## Protein abundance in Escherichia coli BW25113 carrying an empty pMW118 plasmid [1-382 of 1911]

Whole-cell proteome of E. coli K-12 strain BW25113 carrying the empty low-copy vector pMW118, grown in LB at 37 °C and harvested in mid-log phase. This empty-vector strain serves as a control for strains that express genes from the same plasmid.

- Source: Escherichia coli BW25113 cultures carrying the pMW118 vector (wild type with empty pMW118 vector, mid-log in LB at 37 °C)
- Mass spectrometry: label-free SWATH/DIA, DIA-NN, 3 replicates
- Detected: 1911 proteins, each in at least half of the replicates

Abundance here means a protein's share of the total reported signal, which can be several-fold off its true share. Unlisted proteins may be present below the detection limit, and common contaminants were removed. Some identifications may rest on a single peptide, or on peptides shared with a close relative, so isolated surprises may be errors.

Rank,Gene,Accession,Description,Abundance (%)
1,tufA/tufB,P0CE47,Elongation factor Tu 1,4
2,rplL,P0A7K2,Large ribosomal subunit protein bL12,3.1
3,acpP,P0A6A8,Acyl carrier protein,2.3
4,rplJ,P0A7J3,Large ribosomal subunit protein uL10,2.2
5,rplU,P0AG48,Large ribosomal subunit protein bL21,1.5
6,rpsJ,P0A7R5,Small ribosomal subunit protein uS10,1.5
7,rpsC,P0A7V3,Small ribosomal subunit protein uS3,1.2
8,rplK,P0A7J7,Large ribosomal subunit protein uL11,1.2
9,ompA,P0A910,Outer membrane protein A,1.2
10,gapA,P0A9B2,Glyceraldehyde-3-phosphate dehydrogenase A,1.2
11,rplX,P60624,Large ribosomal subunit protein uL24,1.2
12,cspC,P0A9Y6,Cold shock-like protein CspC,1.1
13,rplV,P61175,Large ribosomal subunit protein uL22,1.1
14,rplA,P0A7L0,Large ribosomal subunit protein uL1,1.1
15,rpsA,P0AG67,Small ribosomal subunit protein bS1,1.1
16,cspE,P0A972,Cold shock-like protein CspE,1.1
17,rpsB,P0A7V0,Small ribosomal subunit protein uS2,1
18,rpsR,P0A7T7,Small ribosomal subunit protein bS18,1
19,hupA,P0ACF0,DNA-binding protein HU-alpha,0.99
20,rplE,P62399,Large ribosomal subunit protein uL5,0.98
21,rplT,P0A7L3,Large ribosomal subunit protein bL20,0.97
22,rpsE,P0A7W1,Small ribosomal subunit protein uS5,0.95
23,rplD,P60723,Large ribosomal subunit protein uL4,0.93
24,fusA,P0A6M8,Elongation factor G,0.89
25,rplQ,P0AG44,Large ribosomal subunit protein bL17,0.87
26,rpsO,P0ADZ4,Small ribosomal subunit protein uS15,0.84
27,rplI,P0A7R1,Large ribosomal subunit protein bL9,0.8
28,rplC,P60438,Large ribosomal subunit protein uL3,0.77
29,tig,P0A850,Trigger factor,0.74
30,rpsQ,P0AG63,Small ribosomal subunit protein uS17,0.72
31,rplP,P0ADY7,Large ribosomal subunit protein uL16,0.72
32,aceE,P0AFG8,Pyruvate dehydrogenase E1 component,0.72
33,ompC,P06996,Outer membrane porin C,0.7
34,tsf,P0A6P1,Elongation factor Ts,0.7
35,rpsI,P0A7X3,Small ribosomal subunit protein uS9,0.68
36,rpsU,P68679,Small ribosomal subunit protein bS21,0.68
37,rpsK,P0A7R9,Small ribosomal subunit protein uS11,0.66
38,rplB,P60422,Large ribosomal subunit protein uL2,0.64
39,rpsH,P0A7W7,Small ribosomal subunit protein uS8,0.62
40,rplS,P0A7K6,Large ribosomal subunit protein bL19,0.62
41,groEL,P0A6F5,Chaperonin GroEL,0.61
42,rpsM,P0A7S9,Small ribosomal subunit protein uS13,0.6
43,rplF,P0AG55,Large ribosomal subunit protein uL6,0.56
44,rpmD,P0AG51,Large ribosomal subunit protein uL30,0.54
45,rpsG,P02359,Small ribosomal subunit protein uS7,0.53
46,rplO,P02413,Large ribosomal subunit protein uL15,0.53
47,rpsD,P0A7V8,Small ribosomal subunit protein uS4,0.53
48,pgk,P0A799,Phosphoglycerate kinase,0.53
49,groES,P0A6F9,Co-chaperonin GroES,0.53
50,rpsT,P0A7U7,Small ribosomal subunit protein bS20,0.52
51,rpsN,P0AG59,Small ribosomal subunit protein uS14,0.51
52,rpsL,P0A7S3,Small ribosomal subunit protein uS12,0.49
53,eno,P0A6P9,Enolase,0.49
54,rplY,P68919,Large ribosomal subunit protein bL25,0.47
55,rplM,P0AA10,Large ribosomal subunit protein uL13,0.45
56,rpmG,P0A7N9,Large ribosomal subunit protein bL33,0.43
57,hns,P0ACF8,DNA-binding protein H-NS,0.42
58,rplN,P0ADY3,Large ribosomal subunit protein uL14,0.42
59,rpmB,P0A7M2,Large ribosomal subunit protein bL28,0.42
60,rpmC,P0A7M6,Large ribosomal subunit protein uL29,0.41
61,tnaA,P0A853,Tryptophanase,0.41
62,fbaA,P0AB71,Fructose-bisphosphate aldolase class 2,0.39
63,ahpC,P0AE08,Alkyl hydroperoxide reductase C,0.38
64,rpsF,P02358,Small ribosomal subunit protein bS6,0.37
65,ppa,P0A7A9,Inorganic pyrophosphatase,0.36
66,rpsP,P0A7T3,Small ribosomal subunit protein bS16,0.35
67,pflB,P09373,Formate acetyltransferase 1,0.34
68,crr,P69783,PTS system glucose-specific EIIA component,0.34
69,rpsS,P0A7U3,Small ribosomal subunit protein uS19,0.34
70,hupB,P0ACF4,DNA-binding protein HU-beta,0.33
71,rpoB,P0A8V2,DNA-directed RNA polymerase subunit beta,0.32
72,lon,P0A9M0,Lon protease,0.32
73,lpdA,P0A9P0,Dihydrolipoyl dehydrogenase,0.31
74,atpA,P0ABB0,ATP synthase subunit alpha,0.3
75,pykF,P0AD61,Pyruvate kinase I,0.3
76,dnaK,P0A6Y8,Chaperone protein DnaK,0.28
77,grpE,P09372,Protein GrpE,0.27
78,sodB,P0AGD3,Superoxide dismutase [Fe],0.27
79,rpoA,P0A7Z4,DNA-directed RNA polymerase subunit alpha,0.26
80,gpmA,P62707,"2,3-bisphosphoglycerate-dependent phosphoglycerate mutase",0.25
81,fabI,P0AEK4,Enoyl-[acyl-carrier-protein] reductase [NADH] FabI,0.25
82,atpD,P0ABB4,ATP synthase subunit beta,0.25
83,glpK,P0A6F3,Glycerol kinase,0.25
84,rpmE,P0A7M9,Large ribosomal subunit protein bL31,0.25
85,gnd,P00350,"6-phosphogluconate dehydrogenase, decarboxylating",0.24
86,rplR,P0C018,Large ribosomal subunit protein uL18,0.22
87,rpmF,P0A7N4,Large ribosomal subunit protein bL32,0.22
88,talB,P0A870,Transaldolase B,0.22
89,gatZ,P0C8J8,"D-tagatose-1,6-bisphosphate aldolase subunit GatZ",0.22
90,fabA,P0A6Q3,3-hydroxydecanoyl-[acyl-carrier-protein] dehydratase,0.22
91,sodA,P00448,Superoxide dismutase [Mn],0.21
92,tktA,P27302,Transketolase 1,0.2
93,aceF,P06959,Dihydrolipoyllysine-residue acetyltransferase component of pyruvate dehydrogenase complex,0.2
94,icd,P08200,Isocitrate dehydrogenase [NADP],0.19
95,ridA,P0AF93,2-iminobutanoate/2-iminopropanoate deaminase,0.19
96,pal,P0A912,Peptidoglycan-associated lipoprotein,0.18
97,infB,P0A705,Translation initiation factor IF-2,0.18
98,ackA,P0A6A3,Acetate kinase,0.18
99,cspA,P0A9X9,Cold shock protein CspA,0.17
100,mdh,P61889,Malate dehydrogenase,0.17
101,adk,P69441,Adenylate kinase,0.17
102,grcA,P68066,Autonomous glycyl radical cofactor,0.17
103,accB,P0ABD8,Biotin carboxyl carrier protein of acetyl-CoA carboxylase,0.17
104,gatB,P37188,PTS system galactitol-specific EIIB component,0.16
105,rbsB,P02925,Ribose import binding protein RbsB,0.16
106,trxA,P0AA25,Thioredoxin 1,0.16
107,rpmH,P0A7P5,Large ribosomal subunit protein bL34,0.16
108,gatY,P0C8J6,"D-tagatose-1,6-bisphosphate aldolase subunit GatY",0.16
109,fabG,P0AEK2,3-oxoacyl-[acyl-carrier-protein] reductase FabG,0.16
110,purA,P0A7D4,Adenylosuccinate synthetase,0.15
111,mglB,P0AEE5,D-galactose/methyl-galactoside binding periplasmic protein MglB,0.15
112,cspG/cspA,P0A978,Cold shock-like protein CspG,0.15
113,pnp,P05055,Polyribonucleotide nucleotidyltransferase,0.15
114,fis,P0A6R3,DNA-binding protein Fis,0.15
115,tpx,P0A862,Thiol peroxidase,0.15
116,rpoC,P0A8T7,DNA-directed RNA polymerase subunit beta',0.15
117,upp,P0A8F0,Uracil phosphoribosyltransferase,0.15
118,lysS/lysU,P0A8N3,Lysine--tRNA ligase,0.15
119,dksA,P0ABS1,RNA polymerase-binding transcription factor DksA,0.15
120,deoD,P0ABP8,Purine nucleoside phosphorylase DeoD-type,0.14
121,sucB,P0AFG6,Dihydrolipoyllysine-residue succinyltransferase component of 2-oxoglutarate dehydrogenase complex,0.14
122,slyB,P0A905,Outer membrane lipoprotein SlyB,0.14
123,glpD,P13035,Aerobic glycerol-3-phosphate dehydrogenase,0.14
124,ptsI,P08839,Phosphoenolpyruvate-protein phosphotransferase,0.14
125,rpmI,P0A7Q1,Large ribosomal subunit protein bL35,0.14
126,fabB,P0A953,3-oxoacyl-[acyl-carrier-protein] synthase 1,0.13
127,asnS,P0A8M0,Asparagine--tRNA ligase,0.13
128,gatA,P69828,PTS system galactitol-specific EIIA component,0.13
129,ompF,P02931,Outer membrane porin F,0.13
130,treB,P36672,PTS system trehalose-specific EIIBC component,0.13
131,efp,P0A6N4,Elongation factor P,0.13
132,nanA,P0A6L4,N-acetylneuraminate lyase,0.13
133,slyD,P0A9K9,FKBP-type peptidyl-prolyl cis-trans isomerase SlyD,0.12
134,nusG,P0AFG0,Transcription termination/antitermination protein NusG,0.12
135,frr,P0A805,Ribosome-recycling factor,0.12
136,gcvH,P0A6T9,Glycine cleavage system H protein,0.12
137,aceA,P0A9G6,Isocitrate lyase,0.12
138,prs,P0A717,Ribose-phosphate pyrophosphokinase,0.12
139,ndk,P0A763,Nucleoside diphosphate kinase,0.12
140,accC,P24182,Biotin carboxylase,0.12
141,aspA,P0AC38,Aspartate ammonia-lyase,0.11
142,minD,P0AEZ3,Septum site-determining protein MinD,0.11
143,sucC,P0A836,Succinate--CoA ligase [ADP-forming] subunit beta,0.11
144,glyS,P00961,Glycine--tRNA ligase beta subunit,0.11
145,glpT,P08194,Glycerol-3-phosphate transporter,0.11
146,cydA,P0ABJ9,Cytochrome bd-I ubiquinol oxidase subunit 1,0.11
147,maoP,P0ADN2,Macrodomain Ori protein,0.11
148,pyrG,P0A7E5,CTP synthase,0.11
149,gltA,P0ABH7,Citrate synthase,0.11
150,malE,P0AEX9,Maltose/maltodextrin-binding periplasmic protein,0.11
151,fkpA,P45523,FKBP-type peptidyl-prolyl cis-trans isomerase FkpA,0.1
152,raiA,P0AD49,Ribosome-associated inhibitor A,0.1
153,gpmI,P37689,"2,3-bisphosphoglycerate-independent phosphoglycerate mutase",0.1
154,fklB,P0A9L3,FKBP-type 22 kDa peptidyl-prolyl cis-trans isomerase,0.1
155,fabZ,P0A6Q6,3-hydroxyacyl-[acyl-carrier-protein] dehydratase FabZ,0.1
156,gatC,P69831,PTS system galactitol-specific EIIC component,0.1
157,secB,P0AG86,Protein-export protein SecB,0.1
158,serS,P0A8L1,Serine--tRNA ligase,0.1
159,accD,P0A9Q5,Acetyl-coenzyme A carboxylase carboxyl transferase subunit beta,0.099
160,adhE,P0A9Q7,Bifunctional aldehyde-alcohol dehydrogenase AdhE,0.098
161,skp,P0AEU7,Chaperone protein Skp,0.098
162,rpmA,P0A7L8,Large ribosomal subunit protein bL27,0.098
163,guaB,P0ADG7,Inosine-5'-monophosphate dehydrogenase,0.098
164,htpG,P0A6Z3,Chaperone protein HtpG,0.098
165,udp,P12758,Uridine phosphorylase,0.097
166,sucD,P0AGE9,Succinate--CoA ligase [ADP-forming] subunit alpha,0.096
167,tpiA,P0A858,Triosephosphate isomerase,0.096
168,oppA,P23843,Periplasmic oligopeptide-binding protein OppA,0.096
169,rfbB,P37759,"dTDP-glucose 4,6-dehydratase 1",0.095
170,pykA,P21599,Pyruvate kinase II,0.094
171,rho,P0AG30,Transcription termination factor Rho,0.094
172,cysK,P0ABK5,Cysteine synthase A,0.093
173,pta,P0A9M8,Phosphate acetyltransferase,0.092
174,ychF,P0ABU2,Ribosome-binding ATPase YchF,0.092
175,pheT,P07395,Phenylalanine--tRNA ligase beta subunit,0.092
176,dapD,P0A9D8,"2,3,4,5-tetrahydropyridine-2,6-dicarboxylate N-succinyltransferase",0.091
177,atpF,P0ABA0,ATP synthase subunit b,0.09
178,talA/talB,P0A867,Transaldolase A,0.09
179,galU,P0AEP3,UTP--glucose-1-phosphate uridylyltransferase,0.089
180,gpt,P0A9M5,Xanthine-guanine phosphoribosyltransferase,0.089
181,leuS,P07813,Leucine--tRNA ligase,0.088
182,clpP,P0A6G7,ATP-dependent Clp protease proteolytic subunit,0.088
183,acnB,P36683,Aconitate hydratase B,0.088
184,mreB,P0A9X4,Cell shape-determining protein MreB,0.087
185,guaA,P04079,GMP synthase [glutamine-hydrolyzing],0.086
186,eda,P0A955,KHG/KDPG aldolase,0.084
187,gyrA,P0AES4,DNA gyrase subunit A,0.083
188,infA,P69222,Translation initiation factor IF-1,0.083
189,aspS,P21889,Aspartate--tRNA ligase,0.082
190,glpQ,P09394,"Glycerophosphodiester phosphodiesterase, periplasmic",0.082
191,btsT,P39396,Pyruvate/proton symporter BtsT,0.081
192,yajC,P0ADZ7,Sec translocon accessory complex subunit YajC,0.08
193,recA,P0A7G6,Protein RecA,0.08
194,glyA,P0A825,Serine hydroxymethyltransferase,0.08
195,ssb,P0AGE0,Single-stranded DNA-binding protein,0.08
196,ahpF,P35340,Alkyl hydroperoxide reductase subunit F,0.08
197,srlD,P05707,Sorbitol-6-phosphate 2-dehydrogenase,0.079
198,nusA,P0AFF6,Transcription termination/antitermination protein NusA,0.079
199,fabF,P0AAI5,3-oxoacyl-[acyl-carrier-protein] synthase 2,0.079
200,pepD,P15288,Cytosol non-specific dipeptidase,0.077
201,fabH,P0A6R0,Beta-ketoacyl-[acyl-carrier-protein] synthase III,0.077
202,atpH,P0ABA4,ATP synthase subunit delta,0.077
203,ftnA,P0A998,Bacterial non-heme ferritin,0.077
204,iscS,P0A6B7,Cysteine desulfurase IscS,0.077
205,gmhA,P63224,Phosphoheptose isomerase,0.077
206,nagB,P0A759,Glucosamine-6-phosphate deaminase,0.077
207,ompT,P09169,Protease 7,0.076
208,kdsA,P0A715,2-dehydro-3-deoxyphosphooctonate aldolase,0.076
209,lacZ,P00722,Beta-galactosidase,0.076
210,tsx,P0A927,Nucleoside-specific channel-forming protein Tsx,0.075
211,pgi,P0A6T1,Glucose-6-phosphate isomerase,0.075
212,arcA,P0A9Q1,Aerobic respiration control protein ArcA,0.075
213,stpA,P0ACG1,DNA-binding protein StpA,0.074
214,rpoZ,P0A800,DNA-directed RNA polymerase subunit omega,0.074
215,grxD,P0AC69,Glutaredoxin 4,0.074
216,rpiA,P0A7Z0,Ribose-5-phosphate isomerase A,0.074
217,ettA,P0A9W3,Energy-dependent translational throttle protein EttA,0.072
218,hslU,P0A6H5,ATP-dependent protease ATPase subunit HslU,0.072
219,alaS,P00957,Alanine--tRNA ligase,0.072
220,uspA,P0AED0,Universal stress protein A,0.071
221,clpX,P0A6H1,ATP-dependent Clp protease ATP-binding subunit ClpX,0.071
222,lpp,P69776,Major outer membrane lipoprotein Lpp,0.071
223,pckA,P22259,Phosphoenolpyruvate carboxykinase (ATP),0.07
224,secY,P0AGA2,Protein translocase subunit SecY,0.07
225,glnA,P0A9C5,Glutamine synthetase,0.07
226,ftsH,P0AAI3,ATP-dependent zinc metalloprotease FtsH,0.07
227,hldD,P67910,ADP-L-glycero-D-manno-heptose-6-epimerase,0.069
228,thrS,P0A8M3,Threonine--tRNA ligase,0.067
229,bcp,P0AE52,Peroxiredoxin Bcp,0.067
230,infC,P0A707,Translation initiation factor IF-3,0.066
231,bipA,P0DTT0,Large ribosomal subunit assembly factor BipA,0.066
232,clpB,P63284,Chaperone protein ClpB,0.066
233,ptsH,P0AA04,Phosphocarrier protein HPr,0.065
234,ppiB,P23869,Peptidyl-prolyl cis-trans isomerase B,0.065
235,aldA,P25553,Lactaldehyde dehydrogenase,0.064
236,gcvT,P27248,Aminomethyltransferase,0.063
237,rplW,P0ADZ0,Large ribosomal subunit protein uL23,0.063
238,fabD,P0AAI9,Malonyl CoA-acyl carrier protein transacylase,0.062
239,nrdA,P00452,Ribonucleoside-diphosphate reductase 1 subunit alpha,0.062
240,glmS,P17169,Glutamine--fructose-6-phosphate aminotransferase [isomerizing],0.061
241,ptsG,P69786,PTS system glucose-specific EIICB component,0.061
242,sspA,P0ACA3,Stringent starvation protein A,0.061
243,ftsZ,P0A9A6,Cell division protein FtsZ,0.061
244,gltX,P04805,Glutamate--tRNA ligase,0.061
245,glnS,P00962,Glutamine--tRNA ligase,0.06
246,manX,P69797,PTS system mannose-specific EIIAB component,0.06
247,rpmJ,P0A7Q6,Large ribosomal subunit protein bL36A,0.06
248,ribE,P61714,"6,7-dimethyl-8-ribityllumazine synthase",0.06
249,hemL,P23893,"Glutamate-1-semialdehyde 2,1-aminomutase",0.059
250,yhbY,P0AGK4,RNA-binding protein YhbY,0.059
251,ileS,P00956,Isoleucine--tRNA ligase,0.059
252,grxC,P0AC62,Glutaredoxin 3,0.059
253,tdh,P07913,L-threonine 3-dehydrogenase,0.058
254,trxB,P0A9P4,Thioredoxin reductase,0.058
255,metK,P0A817,S-adenosylmethionine synthase,0.058
256,fumA,P0AC33,"Fumarate hydratase class I, aerobic",0.057
257,valS,P07118,Valine--tRNA ligase,0.057
258,prfB,P07012,Peptide chain release factor RF2,0.057
259,fur,P0A9A9,Ferric uptake regulation protein,0.056
260,yebC,P0A8A0,Probable transcriptional regulatory protein YebC,0.056
261,cyoA,P0ABJ1,Cytochrome bo(3) ubiquinol oxidase subunit 2,0.056
262,yajQ,P0A8E7,Nucleotide-binding protein YajQ,0.056
263,sdaA/sdaB/tdcG,P16095,L-serine dehydratase 1,0.056
264,glyQ,P00960,Glycine--tRNA ligase alpha subunit,0.056
265,ndh,P00393,Type II NADH:quinone oxidoreductase,0.055
266,sucA,P0AFG3,2-oxoglutarate dehydrogenase E1 component,0.055
267,dcrB,P0AEE1,Inner membrane lipoprotein DcrB,0.055
268,crp,P0ACJ8,DNA-binding transcriptional dual regulator CRP,0.053
269,glmM,P31120,Phosphoglucosamine mutase,0.053
270,yajG,P0ADA5,Uncharacterized lipoprotein YajG,0.053
271,rfbD,P37760,dTDP-4-dehydrorhamnose reductase,0.053
272,atpG,P0ABA6,ATP synthase gamma chain,0.053
273,dapA,P0A6L2,4-hydroxy-tetrahydrodipicolinate synthase,0.053
274,lysU,P0A8N5,"Lysine--tRNA ligase, heat inducible",0.053
275,bamD,P0AC02,Outer membrane protein assembly factor BamD,0.053
276,greA,P0A6W5,Transcription elongation factor GreA,0.052
277,zapB,P0AF36,Cell division protein ZapB,0.052
278,malM,P03841,Maltose operon periplasmic protein,0.052
279,nagE,P09323,PTS system N-acetylglucosamine-specific EIICBA component,0.052
280,gcvP,P33195,Glycine dehydrogenase (decarboxylating),0.052
281,murI,P22634,Glutamate racemase,0.051
282,iscU,P0ACD4,Iron-sulfur cluster assembly scaffold protein IscU,0.051
283,aspC,P00509,Aspartate aminotransferase,0.051
284,ybaB,P0A8B5,Nucleoid-associated protein YbaB,0.051
285,treC,P28904,Trehalose-6-phosphate hydrolase,0.051
286,rfbA,P37744,Glucose-1-phosphate thymidylyltransferase 1,0.05
287,lipA,P60716,Lipoyl synthase,0.05
288,sdaC,P0AAD6,Serine transporter SdaC,0.049
289,nuoI,P0AFD6,NADH-quinone oxidoreductase subunit I,0.049
290,yggE,P0ADS6,Uncharacterized protein YggE,0.049
291,sdaB,P30744,L-serine dehydratase 2,0.049
292,kbl,P0AB77,2-amino-3-ketobutyrate coenzyme A ligase,0.049
293,nuoG,P33602,NADH-quinone oxidoreductase subunit G,0.049
294,murA,P0A749,UDP-N-acetylglucosamine 1-carboxyvinyltransferase,0.048
295,srlB,P05706,PTS system glucitol/sorbitol-specific EIIA component,0.048
296,pfkA,P0A796,ATP-dependent 6-phosphofructokinase isozyme 1,0.048
297,can,P61517,Carbonic anhydrase 2,0.048
298,rimM,P0A7X6,Ribosome maturation factor RimM,0.048
299,ybeD,P0A8J4,UPF0250 protein YbeD,0.048
300,purB,P0AB89,Adenylosuccinate lyase,0.048
301,surA,P0ABZ6,Chaperone SurA,0.047
302,mtnN,P0AF12,5'-methylthioadenosine/S-adenosylhomocysteine nucleosidase,0.047
303,malP,P00490,Maltodextrin phosphorylase,0.047
304,apt,P69503,Adenine phosphoribosyltransferase,0.047
305,nuoC,P33599,NADH-quinone oxidoreductase subunit C/D,0.046
306,yeaD,P39173,Putative glucose-6-phosphate 1-epimerase,0.046
307,prfC,P0A7I4,Peptide chain release factor RF3,0.046
308,aroK,P0A6D7,Shikimate kinase 1,0.045
309,atpE,P68699,ATP synthase subunit c,0.045
310,ycaO,P75838,Ribosomal protein S12 methylthiotransferase accessory factor YcaO,0.045
311,gnsA/gnsB,P0AC92,Protein GnsA,0.045
312,katG,P13029,Catalase-peroxidase,0.045
313,mipA,P0A908,MltA-interacting protein,0.045
314,deaD,P0A9P6,ATP-dependent RNA helicase DeaD,0.045
315,pheS,P08312,Phenylalanine--tRNA ligase alpha subunit,0.045
316,dacA,P0AEB2,D-alanyl-D-alanine carboxypeptidase DacA,0.044
317,erpA,P0ACC3,Iron-sulfur cluster insertion protein ErpA,0.044
318,tolC,P02930,Outer membrane protein TolC,0.044
319,potD,P0AFK9,Spermidine/putrescine-binding periplasmic protein,0.044
320,nuoA,P0AFC3,NADH-quinone oxidoreductase subunit A,0.044
321,hdeA,P0AES9,Acid stress chaperone HdeA,0.044
322,ihfA,P0A6X7,Integration host factor subunit alpha,0.044
323,accA,P0ABD5,Acetyl-coenzyme A carboxylase carboxyl transferase subunit alpha,0.044
324,nuoB,P0AFC7,NADH-quinone oxidoreductase subunit B,0.043
325,speA,P21170,Biosynthetic arginine decarboxylase,0.043
326,maeB,P76558,NADP-dependent malic enzyme,0.043
327,nuoF,P31979,NADH-quinone oxidoreductase subunit F,0.043
328,narG,P09152,Respiratory nitrate reductase 1 alpha chain,0.043
329,hslV,P0A7B8,ATP-dependent protease subunit HslV,0.042
330,speB,P60651,Agmatinase,0.042
331,suhB,P0ADG4,Nus factor SuhB,0.042
332,proS,P16659,Proline--tRNA ligase,0.042
333,cyoB,P0ABI8,Cytochrome bo(3) ubiquinol oxidase subunit 1,0.042
334,glf,P37747,UDP-galactopyranose mutase,0.042
335,bamA,P0A940,Outer membrane protein assembly factor BamA,0.042
336,pepN,P04825,Aminopeptidase N,0.041
337,dnaJ,P08622,Chaperone protein DnaJ,0.041
338,nusB,P0A780,Transcription antitermination protein NusB,0.041
339,gatD,P0A9S3,Galactitol 1-phosphate 5-dehydrogenase,0.041
340,acrA,P0AE06,Multidrug efflux pump subunit AcrA,0.041
341,pgm,P36938,Phosphoglucomutase,0.041
342,polA,P00582,DNA polymerase I,0.041
343,glnB,P0A9Z1,Nitrogen regulatory protein P-II 1,0.041
344,hslO,P0A6Y5,33 kDa chaperonin,0.041
345,yibN,P0AG27,Uncharacterized protein YibN,0.04
346,hpt,P0A9M2,Hypoxanthine phosphoribosyltransferase,0.04
347,proQ,P45577,RNA chaperone ProQ,0.04
348,rbfA,P0A7G2,30S ribosome-binding factor,0.04
349,zwf,P0AC53,Glucose-6-phosphate 1-dehydrogenase,0.04
350,rpoD,P00579,RNA polymerase sigma factor RpoD,0.04
351,elbB,P0ABU5,Glyoxalase ElbB,0.04
352,luxS,P45578,S-ribosylhomocysteine lyase,0.039
353,dps,P0ABT2,DNA protection during starvation protein,0.039
354,deoB,P0A6K6,Phosphopentomutase,0.039
355,sdhA,P0AC41,Succinate dehydrogenase flavoprotein subunit,0.039
356,thrC,P00934,Threonine synthase,0.039
357,metG,P00959,Methionine--tRNA ligase,0.039
358,ydfG,P39831,NADP-dependent 3-hydroxy acid dehydrogenase YdfG,0.039
359,galF,P0AAB6,UTP--glucose-1-phosphate uridylyltransferase,0.039
360,nanE,P0A761,Putative N-acetylmannosamine-6-phosphate 2-epimerase,0.038
361,zapG,P0ADW3,Z-ring associated protein G,0.038
362,secD,P0AG90,Protein translocase subunit SecD,0.038
363,aroG,P0AB91,"Phospho-2-dehydro-3-deoxyheptonate aldolase, Phe-sensitive",0.038
364,deoC,P0A6L0,Deoxyribose-phosphate aldolase,0.038
365,nuoE,P0AFD1,NADH-quinone oxidoreductase subunit E,0.038
366,ihfB,P0A6Y1,Integration host factor subunit beta,0.038
367,trpS,P00954,Tryptophan--tRNA ligase,0.037
368,secA,P10408,Protein translocase subunit SecA,0.037
369,secG,P0AG99,Protein-export membrane protein SecG,0.037
370,folD,P24186,Bifunctional protein FolD,0.037
371,tatA,P69428,Sec-independent protein translocase protein TatA,0.037
372,rapA,P60240,RNA polymerase-associated protein RapA,0.037
373,degP,P0C0V0,Periplasmic serine endoprotease DegP,0.037
374,ffh,P0AGD7,Signal recognition particle protein,0.037
375,cysS,P21888,Cysteine--tRNA ligase,0.037
376,yfbU,P0A8W8,UPF0304 protein YfbU,0.037
377,mdoG,P33136,Glucans biosynthesis protein G,0.037
378,trmB,P0A8I5,tRNA (guanine-N(7)-)-methyltransferase,0.036
379,frmA,P25437,S-(hydroxymethyl)glutathione dehydrogenase,0.036
380,seqA,P0AFY8,Negative modulator of initiation of replication,0.036
381,hinT,P0ACE7,Purine nucleoside phosphoramidase,0.036
382,gyrB,P0AES6,DNA gyrase subunit B,0.035

Elongation factor Tu, acyl carrier protein and ribosomal proteins lead the list, together with outer membrane proteins OmpA and OmpC, the cold-shock proteins CspC and CspE, and the chaperonin GroEL/GroES.